== DBR1 (Lariat debranching enzyme), Arabidopsis thaliana [Q94K01] ==

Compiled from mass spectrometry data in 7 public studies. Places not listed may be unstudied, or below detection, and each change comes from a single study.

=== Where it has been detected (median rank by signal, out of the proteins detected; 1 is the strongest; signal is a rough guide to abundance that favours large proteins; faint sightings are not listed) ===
mature pollen | #2000 of 3700 (1 study)
seedling | #3400 of 5800 (1 study)
seed | #3900 of 7800 (1 study)
root | #5300 of 7800 (2 studies, 5200 to 5300)
whole plant | #5700 of 8400 (2 studies, 4500 to 6900)